== CDC16 TPR_REGION domain-containing protein, Gallus gallus ==

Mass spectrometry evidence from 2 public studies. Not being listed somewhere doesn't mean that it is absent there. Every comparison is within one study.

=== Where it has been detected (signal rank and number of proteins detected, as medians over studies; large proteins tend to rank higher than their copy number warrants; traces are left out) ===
DT40 cells [rank 3000 of 6100 (1 study)]
chondrogenic micromass culture [rank 3900 of 5900 (1 study)]

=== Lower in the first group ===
day 6 vs day 1 of chondrogenic culture [chondrogenic micromass cultures from chicken embryonic limb bud chondroprogenitor cells]: 1.7x (n=3)